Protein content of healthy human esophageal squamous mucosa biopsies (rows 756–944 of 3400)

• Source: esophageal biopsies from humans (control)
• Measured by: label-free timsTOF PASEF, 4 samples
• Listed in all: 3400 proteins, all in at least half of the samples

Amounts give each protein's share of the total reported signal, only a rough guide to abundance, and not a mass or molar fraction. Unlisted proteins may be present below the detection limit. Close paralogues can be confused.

| Rank | Symbol | Accession | Protein | Amount (ppm) |
| --- | --- | --- | --- | --- |
| 756 | DDX60 | Q8IY21 | Probable ATP-dependent RNA helicase DDX60 | 210 |
| 757 | GARS1 | P41250 | Glycine--tRNA ligase | 210 |
| 758 | NID1 | P14543 | Nidogen-1 | 210 |
| 759 | EIF3G | O75821 | Eukaryotic translation initiation factor 3 subunit G | 210 |
| 760 | ITIH2 | P19823 | Inter-alpha-trypsin inhibitor heavy chain H2 | 210 |
| 761 | MRPL12 | P52815 | Large ribosomal subunit protein bL12m | 210 |
| 762 | ARHGDIB | P52566 | Rho GDP-dissociation inhibitor 2 | 210 |
| 763 | AK2 | P54819 | Adenylate kinase 2, mitochondrial | 210 |
| 764 | PDCD4 | Q53EL6 | Programmed cell death protein 4 | 210 |
| 765 | RNPEP | Q9H4A4 | Aminopeptidase B | 210 |
| 766 | ABI1 | Q8IZP0 | Abl interactor 1 | 210 |
| 767 | SUGT1 | Q9Y2Z0 | Protein SGT1 homolog | 210 |
| 768 | EIF3C | Q99613 | Eukaryotic translation initiation factor 3 subunit C | 210 |
| 769 | SEC11C | Q9BY50 | Signal peptidase complex catalytic subunit SEC11C | 210 |
| 770 | NDUFS1 | P28331 | NADH-ubiquinone oxidoreductase 75 kDa subunit, mitochondrial | 210 |
| 771 | CNN2 | Q99439 | Calponin-2 | 210 |
| 772 | ALDH3A2 | P51648 | Aldehyde dehydrogenase family 3 member A2 | 210 |
| 773 | GCG | P01275 | Pro-glucagon | 210 |
| 774 | SSB | P05455 | Lupus La protein | 210 |
| 775 | NDRG2 | Q9UN36 | Protein NDRG2 | 200 |
| 776 | HNRNPH3 | P31942 | Heterogeneous nuclear ribonucleoprotein H3 | 200 |
| 777 | PITPNB | P48739 | Phosphatidylinositol transfer protein beta isoform | 200 |
| 778 | NEMF | O60524 | Ribosome quality control complex subunit NEMF | 200 |
| 779 | EHD2 | Q9NZN4 | EH domain-containing protein 2 | 200 |
| 780 | MYO1B | O43795 | Unconventional myosin-Ib | 200 |
| 781 | UBE2K | P61086 | Ubiquitin-conjugating enzyme E2 K | 200 |
| 782 | PSMC4 | P43686 | 26S proteasome regulatory subunit 6B | 200 |
| 783 | EIF3B | P55884 | Eukaryotic translation initiation factor 3 subunit B | 200 |
| 784 | DPP3 | Q9NY33 | Dipeptidyl peptidase 3 | 200 |
| 785 | SCIN | Q9Y6U3 | Scinderin | 200 |
| 786 | UBA2 | Q9UBT2 | SUMO-activating enzyme subunit 2 | 200 |
| 787 | DDX3X | O00571 | ATP-dependent RNA helicase DDX3X | 200 |
| 788 | EIF2S2 | P20042 | Eukaryotic translation initiation factor 2 subunit 2 | 200 |
| 789 | COQ8A | Q8NI60 | Atypical kinase COQ8A, mitochondrial | 200 |
| 790 | PDLIM2 | Q96JY6 | PDZ and LIM domain protein 2 | 200 |
| 791 | SNRPD1 | P62314 | Small nuclear ribonucleoprotein Sm D1 | 200 |
| 792 | H1-10 | Q92522 | Histone H1.10 | 200 |
| 793 | DTNBP1 | Q96EV8 | Dysbindin | 200 |
| 794 | CIRBP | Q14011 | Cold-inducible RNA-binding protein | 200 |
| 795 | FKBP15 | Q5T1M5 | FK506-binding protein 15 | 200 |
| 796 | KARS1 | Q15046 | Lysine--tRNA ligase | 200 |
| 797 | AKR1A1 | P14550 | Aldo-keto reductase family 1 member A1 | 200 |
| 798 | MATN2 | O00339 | Matrilin-2 | 200 |
| 799 | CPNE3 | O75131 | Copine-3 | 200 |
| 800 | ANXA8L1 | Q5VT79 | Annexin A8-like protein 1 | 200 |
| 801 | ARID1A | O14497 | AT-rich interactive domain-containing protein 1A | 190 |
| 802 | HADHB | P55084 | Trifunctional enzyme subunit beta, mitochondrial | 190 |
| 803 | DLAT | P10515 | Dihydrolipoyllysine-residue acetyltransferase component of pyruvate dehydrogenase complex, mitochondrial | 190 |
| 804 | PDLIM3 | Q53GG5 | PDZ and LIM domain protein 3 | 190 |
| 805 | LAMTOR2 | Q9Y2Q5 | Ragulator complex protein LAMTOR2 | 190 |
| 806 | RALY | Q9UKM9 | RNA-binding protein Raly | 190 |
| 807 | SLC3A2 | P08195 | Amino acid transporter heavy chain SLC3A2 | 190 |
| 808 | TPRN | Q4KMQ1 | Taperin | 190 |
| 809 | APOA4 | P06727 | Apolipoprotein A-IV | 190 |
| 810 | SEC22B | O75396 | Vesicle-trafficking protein SEC22b | 190 |
| 811 | PSMC6 | P62333 | 26S proteasome regulatory subunit 10B | 190 |
| 812 | ATP6V1A | P38606 | V-type proton ATPase catalytic subunit A | 190 |
| 813 | SLC12A2 | P55011 | Solute carrier family 12 member 2 | 190 |
| 814 | COPG1 | Q9Y678 | Coatomer subunit gamma-1 | 190 |
| 815 | HP1BP3 | Q5SSJ5 | Heterochromatin protein 1-binding protein 3 | 190 |
| 816 | OLA1 | Q9NTK5 | Obg-like ATPase 1 | 190 |
| 817 | ACTR3 | P61158 | Actin-related protein 3 | 190 |
| 818 | TFRC | P02786 | Transferrin receptor protein 1 | 190 |
| 819 | MTPN | P58546 | Myotrophin | 190 |
| 820 | RPS23 | P62266 | Small ribosomal subunit protein uS12 | 190 |
| 821 | VTA1 | Q9NP79 | Vacuolar protein sorting-associated protein VTA1 homolog | 190 |
| 822 | DCTN1 | Q14203 | Dynactin subunit 1 | 190 |
| 823 | COX7A2 | P14406 | Cytochrome c oxidase subunit 7A2, mitochondrial | 190 |
| 824 | PSMB6 | P28072 | Proteasome subunit beta type-6 | 190 |
| 825 | PUF60 | Q9UHX1 | Poly(U)-binding-splicing factor PUF60 | 190 |
| 826 | SEC24C | P53992 | Protein transport protein Sec24C | 190 |
| 827 | PSMD3 | O43242 | 26S proteasome non-ATPase regulatory subunit 3 | 190 |
| 828 | PSMC5 | P62195 | 26S proteasome regulatory subunit 8 | 190 |
| 829 | KRT10 | P13645 | Keratin, type I cytoskeletal 10 | 190 |
| 830 | GSTO1 | P78417 | Glutathione S-transferase omega-1 | 190 |
| 831 | CLNS1A | P54105 | Methylosome subunit pICln | 190 |
| 832 | EIF5B | O60841 | Eukaryotic translation initiation factor 5B | 190 |
| 833 | MTDH | Q86UE4 | Protein LYRIC | 190 |
| 834 | ALDH18A1 | P54886 | Delta-1-pyrroline-5-carboxylate synthase | 190 |
| 835 | SARG | Q9BW04 | Specifically androgen-regulated gene protein | 190 |
| 836 | COL17A1 | Q9UMD9 | Collagen alpha-1(XVII) chain | 190 |
| 837 | HMGB2 | P26583 | High mobility group protein B2 | 190 |
| 838 | CLINT1 | Q14677 | Clathrin interactor 1 | 190 |
| 839 | PRXL2A | Q9BRX8 | Peroxiredoxin-like 2A | 190 |
| 840 | NDUFB10 | O96000 | NADH dehydrogenase [ubiquinone] 1 beta subcomplex subunit 10 | 190 |
| 841 | KRT2 | P35908 | Keratin, type II cytoskeletal 2 epidermal | 190 |
| 842 | PPP1R13L | Q8WUF5 | RelA-associated inhibitor | 190 |
| 843 | PDXDC1 | Q6P996 | Pyridoxal-dependent decarboxylase domain-containing protein 1 | 190 |
| 844 | MRPL24 | Q96A35 | Large ribosomal subunit protein uL24m | 190 |
| 845 | SCFD1 | Q8WVM8 | Sec1 family domain-containing protein 1 | 190 |
| 846 | EIF3F | O00303 | Eukaryotic translation initiation factor 3 subunit F | 190 |
| 847 | ELAVL1 | Q15717 | ELAV-like protein 1 | 190 |
| 848 | LAP3 | P28838 | Cytosol aminopeptidase | 180 |
| 849 | DDB1 | Q16531 | DNA damage-binding protein 1 | 180 |
| 850 | EMD | P50402 | Emerin | 180 |
| 851 | BTF3L4 | Q96K17 | Transcription factor BTF3 homolog 4 | 180 |
| 852 | PYGL | P06737 | Glycogen phosphorylase, liver form | 180 |
| 853 | LETM1 | O95202 | Mitochondrial proton/calcium exchanger protein | 180 |
| 854 | DSG1 | Q02413 | Desmoglein-1 | 180 |
| 855 | PPA1 | Q15181 | Inorganic pyrophosphatase | 180 |
| 856 | IMPDH2 | P12268 | Inosine-5'-monophosphate dehydrogenase 2 | 180 |
| 857 | AKAP13 | Q12802 | A-kinase anchor protein 13 | 180 |
| 858 | PCNA | P12004 | Proliferating cell nuclear antigen | 180 |
| 859 | DYNLRB1 | Q9NP97 | Dynein light chain roadblock-type 1 | 180 |
| 860 | BAX | Q07812 | Apoptosis regulator BAX | 180 |
| 861 | ATP6V1B2 | P21281 | V-type proton ATPase subunit B, brain isoform | 180 |
| 862 | ACTBL2 | Q562R1 | Beta-actin-like protein 2 | 180 |
| 863 | HNRNPL | P14866 | Heterogeneous nuclear ribonucleoprotein L | 180 |
| 864 | RPL35A | P18077 | Large ribosomal subunit protein eL33 | 180 |
| 865 | PITPNA | Q00169 | Phosphatidylinositol transfer protein alpha isoform | 180 |
| 866 | SRSF7 | Q16629 | Serine/arginine-rich splicing factor 7 | 180 |
| 867 | ERP44 | Q9BS26 | Endoplasmic reticulum resident protein 44 | 180 |
| 868 | CSE1L | P55060 | Exportin-2 | 180 |
| 869 | HDLBP | Q00341 | Vigilin | 180 |
| 870 | HSD17B12 | Q53GQ0 | Very-long-chain 3-oxoacyl-CoA reductase | 180 |
| 871 | OTUB1 | Q96FW1 | Ubiquitin thioesterase OTUB1 | 180 |
| 872 | MX1 | P20591 | Interferon-induced GTP-binding protein Mx1 | 180 |
| 873 | NARS1 | O43776 | Asparagine--tRNA ligase, cytoplasmic | 180 |
| 874 | GOLGB1 | Q14789 | Golgin subfamily B member 1 | 180 |
| 875 | FAM162A | Q96A26 | Protein FAM162A | 180 |
| 876 | TOLLIP | Q9H0E2 | Toll-interacting protein | 170 |
| 877 | KLK13 | Q9UKR3 | Kallikrein-13 | 170 |
| 878 | TBCA | O75347 | Tubulin-specific chaperone A | 170 |
| 879 | DHX9 | Q08211 | ATP-dependent RNA helicase A | 170 |
| 880 | CACYBP | Q9HB71 | Calcyclin-binding protein | 170 |
| 881 | CAND1 | Q86VP6 | Cullin-associated NEDD8-dissociated protein 1 | 170 |
| 882 | RNH1 | P13489 | Ribonuclease inhibitor | 170 |
| 883 | PPP1R7 | Q15435 | Protein phosphatase 1 regulatory subunit 7 | 170 |
| 884 | MVB12A | Q96EY5 | Multivesicular body subunit 12A | 170 |
| 885 | CNN3 | Q15417 | Calponin-3 | 170 |
| 886 | SRP9 | P49458 | Signal recognition particle 9 kDa protein | 170 |
| 887 | UQCRC1 | P31930 | Cytochrome b-c1 complex subunit 1, mitochondrial | 170 |
| 888 | ADD1 | P35611 | Alpha-adducin | 170 |
| 889 | ACAA1 | P09110 | 3-ketoacyl-CoA thiolase, peroxisomal | 170 |
| 890 | WASF2 | Q9Y6W5 | Actin-binding protein WASF2 | 170 |
| 891 | LIMA1 | Q9UHB6 | LIM domain and actin-binding protein 1 | 170 |
| 892 | IQGAP2 | Q13576 | Ras GTPase-activating-like protein IQGAP2 | 170 |
| 893 | BPIFB1 | Q8TDL5 | BPI fold-containing family B member 1 | 170 |
| 894 | EIF3E | P60228 | Eukaryotic translation initiation factor 3 subunit E | 170 |
| 895 | STX4 | Q12846 | Syntaxin-4 | 170 |
| 896 | USO1 | O60763 | General vesicular transport factor p115 | 170 |
| 897 | NES | P48681 | Nestin | 170 |
| 898 | S100A4 | P26447 | Protein S100-A4 | 170 |
| 899 | CST3 | P01034 | Cystatin-C | 170 |
| 900 | TJP1 | Q07157 | Tight junction protein 1 | 170 |
| 901 | NAPA | P54920 | Alpha-soluble NSF attachment protein | 170 |
| 902 | NDUFA13 | Q9P0J0 | NADH dehydrogenase [ubiquinone] 1 alpha subcomplex subunit 13 | 170 |
| 903 | QARS1 | P47897 | Glutamine--tRNA ligase | 170 |
| 904 | ETFDH | Q16134 | Electron transfer flavoprotein-ubiquinone oxidoreductase, mitochondrial | 170 |
| 905 | THUMPD1 | Q9NXG2 | THUMP domain-containing protein 1 | 170 |
| 906 | RBMX | P38159 | RNA-binding motif protein, X chromosome | 170 |
| 907 | EHBP1L1 | Q8N3D4 | EH domain-binding protein 1-like protein 1 | 170 |
| 908 | AKAP9 | Q99996 | A-kinase anchor protein 9 | 170 |
| 909 | ENTPD5 | O75356 | Nucleoside diphosphate phosphatase ENTPD5 | 170 |
| 910 | DDOST | P39656 | Dolichyl-diphosphooligosaccharide--protein glycosyltransferase 48 kDa subunit | 170 |
| 911 | COPB1 | P53618 | Coatomer subunit beta | 170 |
| 912 | EIF5 | P55010 | Eukaryotic translation initiation factor 5 | 170 |
| 913 | PDXK | O00764 | Pyridoxal kinase | 170 |
| 914 | CAPN2 | P17655 | Calpain-2 catalytic subunit | 170 |
| 915 | BAIAP2 | Q9UQB8 | BAR/IMD domain-containing adapter protein 2 | 170 |
| 916 | CRKL | P46109 | Crk-like protein | 170 |
| 917 | EIF3M | Q7L2H7 | Eukaryotic translation initiation factor 3 subunit M | 170 |
| 918 | DECR1 | Q16698 | 2,4-dienoyl-CoA reductase [(3E)-enoyl-CoA-producing], mitochondrial | 160 |
| 919 | NDUFS3 | O75489 | NADH dehydrogenase [ubiquinone] iron-sulfur protein 3, mitochondrial | 160 |
| 920 | PZP | P20742 | Pregnancy zone protein | 160 |
| 921 | SUPT16H | Q9Y5B9 | FACT complex subunit SPT16 | 160 |
| 922 | RAB5B | P61020 | Ras-related protein Rab-5B | 160 |
| 923 | BICDL2 | A1A5D9 | BICD family-like cargo adapter 2 | 160 |
| 924 | BAG3 | O95817 | BAG family molecular chaperone regulator 3 | 160 |
| 925 | KCTD12 | Q96CX2 | BTB/POZ domain-containing protein KCTD12 | 160 |
| 926 | RUVBL1 | Q9Y265 | RuvB-like 1 | 160 |
| 927 | TRIM47 | Q96LD4 | E3 ubiquitin-protein ligase TRIM47 | 160 |
| 928 | SEPTIN7 | Q16181 | Septin-7 | 160 |
| 929 | HSPH1 | Q92598 | Heat shock protein 105 kDa | 160 |
| 930 | AP3B1 | O00203 | AP-3 complex subunit beta-1 | 160 |
| 931 | SLIRP | Q9GZT3 | SRA stem-loop-interacting RNA-binding protein, mitochondrial | 160 |
| 932 | NPEPPS | P55786 | Puromycin-sensitive aminopeptidase | 160 |
| 933 | CEACAM5 | P06731 | Cell adhesion molecule CEACAM5 | 160 |
| 934 | ISOC1 | Q96CN7 | Isochorismatase domain-containing protein 1 | 160 |
| 935 | NDUFA2 | O43678 | NADH dehydrogenase [ubiquinone] 1 alpha subcomplex subunit 2 | 160 |
| 936 | MAT2A | P31153 | S-adenosylmethionine synthase isoform type-2 | 160 |
| 937 | SNRNP200 | O75643 | U5 small nuclear ribonucleoprotein 200 kDa helicase | 160 |
| 938 | ARPC2 | O15144 | Actin-related protein 2/3 complex subunit 2 | 160 |
| 939 | SYNPO2 | Q9UMS6 | Synaptopodin-2 | 160 |
| 940 | CRIP2 | P52943 | Cysteine-rich protein 2 | 160 |
| 941 | CD109 | Q6YHK3 | CD109 antigen | 160 |
| 942 | PGM1 | P36871 | Phosphoglucomutase-1 | 160 |
| 943 | TMED9 | Q9BVK6 | Transmembrane emp24 domain-containing protein 9 | 160 |
| 944 | TNRC18 | O15417 | Trinucleotide repeat-containing gene 18 protein | 160 |